# Liver polar metabolites in Sirt5 knockout versus wild-type mice (HILIC positive-mode LC-MS)

Livers from Sirt5 knockout and wild-type mice on a 129 background, fed standard chow, were profiled by HILIC LC-MS in positive ion mode. SIRT5 is a mitochondrial NAD+-dependent enzyme that removes succinyl, malonyl and glutaryl groups from lysines. Its targets include enzymes of fatty acid oxidation and the urea cycle, among them argininosuccinate synthase.

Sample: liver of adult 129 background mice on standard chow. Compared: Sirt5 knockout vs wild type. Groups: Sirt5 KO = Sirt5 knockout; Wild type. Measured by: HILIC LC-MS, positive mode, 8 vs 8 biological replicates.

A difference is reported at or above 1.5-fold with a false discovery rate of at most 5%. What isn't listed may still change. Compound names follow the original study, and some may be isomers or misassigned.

Of 127 compounds tested, 2 were higher and 4 lower in “Sirt5 KO” than in “Wild type”.

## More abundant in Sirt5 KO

| metabolite | fold change | same direction in |
| --- | --- | --- |
| CAR 8:0 | 2-fold | 8/8 |
| CAR 10:0 | 1.9-fold | 8/8 |

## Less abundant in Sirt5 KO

| compound | fold change | same direction in |
| --- | --- | --- |
| Ornithine | 1.8-fold | 8/8 |
| Citrulline | 1.7-fold | 8/8 |
| Acetylcholine or 4-(Trimethylammonio)butanoic acid | 1.6-fold | 8/8 |
| 5-Guanidino-2-oxopentanoic acid | 1.6-fold | 8/8 |

The medium-chain acylcarnitines octanoylcarnitine and decanoylcarnitine are higher in the knockout, which fits impaired mitochondrial fatty acid oxidation. Ornithine and citrulline are lower, as is the arginine-derived 5-guanidino-2-oxopentanoic acid, in line with reduced urea-cycle activity.